Title: Coiled-coil-helix-coiled-coil-helix domain-containing protein 5 (Chchd5) in Mus musculus

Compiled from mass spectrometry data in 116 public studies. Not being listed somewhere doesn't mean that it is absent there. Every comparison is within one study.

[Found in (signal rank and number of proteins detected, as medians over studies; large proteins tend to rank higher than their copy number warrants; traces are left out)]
small cell lung cancer cells; rank 1600 of 5700 (1 study)
BV-2 cells; rank 2200 of 8100 (1 study)
spinal cord stem cell cultures; rank 2200 of 7700 (1 study)
mIMCD-3 cells; rank 1800 of 5100 (2 studies, 1700 to 1900)
glomerulus; rank 2300 of 7400 (2 studies, 1400 to 3200)
pluripotent stem cells; rank 2300 of 7000 (1 study)
immortalized bone marrow-derived macrophages; rank 1600 of 3200 (2 studies, 1400 to 1700)
hepatocytes; rank 2000 of 5300 (2 studies, 1400 to 2600)
Y1 cells; rank 1700 of 3400 (1 study)
reprogrammed hepatocytes; rank 1900 of 3800 (1 study)
lung adenocarcinoma cells; rank 2300 of 5500 (1 study)
kidney medullary cells; rank 2100 of 4200 (1 study)
pancreatic cancer cells; rank 2900 of 7100 (1 study)
right ventricle; rank 2500 of 5000 (2 studies, 2400 to 2500)
embryonic stem cells; rank 2500 of 5000 (14 studies, middle half 2200 to 3200)
blastocyst; rank 2500 of 5100 (2 studies, 1800 to 3100)
left ventricle; rank 2500 of 4900 (3 studies, 2400 to 3700)
heart left ventricle; rank 2300 of 4200 (1 study)
heart; rank 2500 of 4800 (8 studies, middle half 2300 to 3200)
ovary; rank 3200 of 7900 (1 study)
intestine; rank 3300 of 7800 (2 studies, 2700 to 3800)
KP-1 cells; rank 2300 of 3600 (1 study)
embryonic fibroblasts; rank 3200 of 6700 (4 studies, 1100 to 4500)
intestinal epithelial cells; rank 3300 of 7300 (1 study)
KPK cells; rank 2400 of 3700 (1 study)
intestinal crypts; rank 2500 of 4100 (1 study)
kidney glomerulus; rank 3800 of 8800 (1 study)
activated splenocytes; rank 2900 of 5000 (1 study)
retina; rank 3200 of 6100 (2 studies, 1600 to 4800)
primary myoblasts; rank 3000 of 5000 (2 studies, 2800 to 3100)
liver; rank 3300 of 5700 (13 studies, middle half 1900 to 4200)
brain endothelial cells; rank 3700 of 7200 (1 study)
neural stem cells; rank 2800 of 4000 (1 study)
quadriceps muscle; rank 3000 of 4700 (2 studies, 2500 to 3500)
AML12 cells; rank 2800 of 4100 (1 study)
stomach; rank 3900 of 7700 (1 study)
testis; rank 4100 of 8500 (2 studies, 3500 to 4700)
MIN6 cells; rank 4100 of 8300 (1 study)
gastruloids; rank 3400 of 5500 (1 study)
skeletal muscle; rank 3400 of 5600 (4 studies, 2500 to 5800)
mast cells; rank 3700 of 6600 (1 study)
kidney; rank 3800 of 6600 (6 studies, 270 to 5100)
IMG microglial cells; rank 4300 of 8100 (1 study)
Hoxb8-derived macrophages; rank 3500 of 5100 (2 studies, 2900 to 4000)
bone marrow-derived macrophages; rank 3700 of 5700 (2 studies, 2300 to 5200)
splenic red pulp macrophages; rank 4000 of 6400 (1 study)
CD8+ T cells; rank 4400 of 7500 (2 studies, 3800 to 4900)
ML-1 cells; rank 4200 of 7000 (1 study)
hypothalamus; rank 4000 of 6000 (1 study)
colon epithelial cells; rank 4300 of 6800 (1 study)
embryo; rank 3900 of 5700 (1 study)
T cells; rank 4600 of 7400 (1 study)
blood progenitor cells; rank 5100 of 8300 (1 study)
round spermatids; rank 4800 of 7000 (1 study)
Th2 cells; rank 5000 of 7200 (1 study)
somites; rank 5200 of 7500 (1 study)
posterior presomitic mesoderm; rank 5300 of 7800 (1 study)
colon; rank 5700 of 8800 (1 study)
anterior presomitic mesoderm; rank 5400 of 7800 (1 study)

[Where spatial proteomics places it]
mitochondrion; E14TG2a cells

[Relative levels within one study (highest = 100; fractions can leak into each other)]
right ventricle 100, left ventricle 83, right atrium 21, left atrium 20
BV-2 cells 100, microglia 4

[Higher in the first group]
TLR9 ligand added vs none, in Rock1 knockout B cells stimulated with anti-IgM and anti-CD40, in splenic CD23+ B cells from mice, purified and stimulated in vitro: 1.4-fold (n=4)
blastocyst vs full-grown oocyte, in blastocysts from C57BL/6J female x PWK/PhJ male mice, cultured in vitro from 8-cell embryos vs full-grown oocytes of C57BL/6J female mice: quantified only in Blastocyst (n=2)
CD3/CD28 activation for 48 h vs non-stimulated, empty vector, in primary CD4+ T cells from mice transduced with an empty vector: 1.6-fold (n=4)
epiblast-like stem cells (72 h) vs 2iL ground state, in mouse E14Tg2a embryonic stem cells: 2.3-fold (n=3)
Ssbp1 knockout vs control, in ultrapure mitochondria isolated from hearts of 17-week-old mice: 2.3-fold (n=5)
high-fat diet-induced obesity vs chow-fed control, in inguinal white adipose tissue of adult male C57BL/6J mice: quantified only in high-fat diet (n=5)
young plasma sEV injection vs PBS injection, in kidney of 21-month-old male C57BL/6J mice: 1.6-fold (n=4)
DEN-induced tumor vs saline-treated liver, in mitochondria isolated from liver of adult C3H/HeJ mice: 1.6-fold (n=8)
IMT vs vehicle, both on a high-fat diet, in liver tissue of adult male C57BL/6N mice on a high-fat diet: 2-fold (n=3)
liver-specific Lonp1 knockout vs wild type, in liver of mice: 1.7-fold (n=3)
hepatocyte-specific Atg7 knockout vs control, in cytoplasmic fraction of livers from 3-month-old C57BL/6 mice: 1.7-fold
32 °C vs 37 °C, both in 350 mOsm/l medium, in quiescent primary lung fibroblasts from mice, grown to confluence in culture: 1.8-fold (n=2)
Mfn2 knockout vs control, at 8 weeks, in YFP-high sorted Purkinje neurons of mice: 1.8-fold (n=3)
cold (5 °C) vs thermoneutral (30 °C), 3 weeks, in subcutaneous white adipose tissue of male C57BL/6J mice: quantified only in sWAT cold (n=5)

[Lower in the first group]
Usp30 knockout vs wild type, both restimulated with anti-CD3 for 4.5 h, in in vitro activated cytotoxic T lymphocytes from mouse, maintained in IL-2: 13-fold (n=4)
Usp30 knockout vs wild type, both restimulated with anti-CD3 for 4.5 h plus cycloheximide, in in vitro activated cytotoxic T lymphocytes from mouse, maintained in IL-2: 16-fold (n=4)
Ctu1 knockout vs control, both with 50 nM rapamycin, in mouse EPP2 pancreatic cancer cells with doxycycline-induced Cas9: 1.6-fold (n=5)
Elp3 knockout vs control, both with 50 nM rapamycin, in mouse EPP2 pancreatic cancer cells with doxycycline-induced Cas9: 1.8-fold (n=5)
120 h vs 0 h, in mouse embryonic stem cell-derived gastruloids: 1.6-fold (n=3)
LPS (24 h) vs untreated, in wild type cells, in immortalized adult-derived mouse microglial (IMG) cells: 1.5-fold (n=3)
infection with Citrobacter rodentium lacking Map and EspF vs uninfected, in intestinal epithelial cells isolated from the colon of mice: 1.6-fold (n=2)
ischemia-reperfusion injury vs sham, both on methionine-deprived diet, in kidney of male mice: 1.7-fold (n=3)
p62 S351A knock-in vs p62 wild type, both with hepatocyte Atg7 knockout, in cytoplasmic fraction of livers from 3-month-old C57BL/6 mice: 1.8-fold
450 mOsm/l medium vs 350 mOsm/l control, both at 37 °C, in quiescent primary lung fibroblasts from mice, grown to confluence in culture: 1.7-fold (n=2)
beta-cell Vps41 knockout vs floxed control, in pancreatic islets of female mice: 2.9-fold (n=3)
24 h 2D culture of primary hepatocytes vs whole liver, in primary hepatocytes isolated from liver of adult male C57BL/6NTac mice and 2D-cultured vs liver of adult male C57BL/6NTac mice: 2-fold (n=8)
heat stress vs control, in mouse RAW264.7 macrophage cells: 1.5-fold (n=3)
Pkp2 conditional knockout vs control, in right ventricle of mice: 1.6-fold (n=5)
high-fat diet, L-NAME and chronic hypoxia vs standard chow diet, in right ventricle of adult mice: 1.6-fold (n=4)
zygotene vs leptotene spermatocytes, in sorted male germ cells from mouse testis: 1.6-fold (n=3)
early diplotene vs late pachytene spermatocytes, in sorted male germ cells from mouse testis: 1.9-fold (n=3)

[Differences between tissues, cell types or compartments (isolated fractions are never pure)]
kidney vs liver, ZT4, in Mus musculus nuclear extract: 2.3-fold higher (n=3)
kidney vs liver, ZT7, in Mus musculus nuclear extract: 2.6-fold higher (n=3)
left atrium vs left ventricle, in heart tissue of mice: 4-fold lower (n=3)
right atrium vs right ventricle, in heart tissue of mice: 3.8-fold lower (n=3)